== Arabidopsis thaliana FKFBP (6-phosphofructo-2-kinase/fructose-2,6-bisphosphatase) [Q9MB58] ==

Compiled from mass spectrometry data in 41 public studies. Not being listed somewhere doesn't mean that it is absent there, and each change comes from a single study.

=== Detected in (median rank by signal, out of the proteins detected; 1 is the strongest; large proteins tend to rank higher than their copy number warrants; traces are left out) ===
• seedling (Arabidopsis thaliana with Actinacidiphila bryophytorum) | no. 800 of 2400 (1 study)
• seedling (Arabidopsis thaliana with Actinacidiphila cocklensis) | no. 810 of 2400 (1 study)
• seedling | no. 1600 of 4900 (13 studies, middle half 1200 to 2000)
• leaf | no. 1200 of 3000 (9 studies, middle half 970 to 1300)
• leaf epidermis | no. 1400 of 3700 (1 study)
• leaf epidermis (Arabidopsis thaliana with Fusarium graminearum) | no. 1500 of 3600 (1 study)
• rosette | no. 1700 of 3800 (3 studies, 1600 to 1900)
• shoot | no. 2100 of 4400 (5 studies, 1300 to 3800)
• whole plant | no. 2300 of 4600 (5 studies, 990 to 2400)
• cell suspension culture | no. 3000 of 4800 (1 study)
• seed | no. 4000 of 7800 (1 study)

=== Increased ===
• leaves of hydroponically grown Arabidopsis thaliana plants carrying dexamethasone-inducible Agrobacterium ipt (DEX:IPT); cold (5 °C, 7 days) at low light vs 20 °C at standard light, both with dexamethasone: 3.3-fold
• roots of 14-day-old Arabidopsis thaliana seedlings grown on MS Gelzan plates; proUBQ10::sfGFP-MfnG (OMY-producing) vs wild type: 1.8-fold (n=3)
• whole seedlings of Arabidopsis thaliana Col-0 grown 3 days in the dark; 72 h white light vs 0 h (etiolated): 1.8-fold (n=3)
• whole seedlings of Arabidopsis thaliana Col-0 grown 3 days in the dark; 96 h white light vs 0 h (etiolated): 1.9-fold (n=3)

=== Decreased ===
• leaves of 28-day-old Arabidopsis thaliana plants; pNHP2 line vs wild type: 1.6-fold (n=3)
• seedlings of Arabidopsis thaliana Col-0; 150 mM NaCl for 2 days vs untreated, in Col-0: 1.6-fold (n=3)
• Arabidopsis thaliana plants; nitrogen starvation vs control with nitrogen, in atg5 knockout: 1.6-fold (n=4)
• Arabidopsis thaliana plants; nitrogen starvation vs control with nitrogen, in atg7 knockout: 2.8-fold (n=4)
• Arabidopsis thaliana plants; nitrogen starvation vs control with nitrogen, in atg8 nine-gene mutant: 2.2-fold (n=4)

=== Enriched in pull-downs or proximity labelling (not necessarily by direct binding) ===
• anti-GFP pull-downs from leaves of adult Arabidopsis thaliana plants inoculated with Pseudomonas syringae pv. tomato DC3000 hrcC-; YFP-RH3 pull-down vs untransformed control, Pst DC3000 hrcC- inoculated: 4.5-fold (n=3)
• anti-GFP pull-downs from leaves of adult Arabidopsis thaliana plants inoculated with Pseudomonas syringae pv. tomato DC3000 (HopZ1a); YFP-RH3 pull-down vs untransformed control, Pst DC3000 (HopZ1a) inoculated: 3.1-fold (n=3)
• streptavidin pull-downs of biotinylated proteins from 4-day-old Arabidopsis thaliana seedlings; PNET1-TurboID pull-down vs wild type: quantified only in PNET1-TurboID (n=2)

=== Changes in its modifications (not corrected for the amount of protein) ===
• S303 phosphorylation (Q9MB58): Arabidopsis thaliana suspension cell cultures; phosphate vs phosphate-starved: 4.7-fold higher (n=4)
• S306 phosphorylation (Q9MB58): Arabidopsis thaliana suspension cell cultures; phosphate vs phosphate-starved: 5-fold higher (n=4)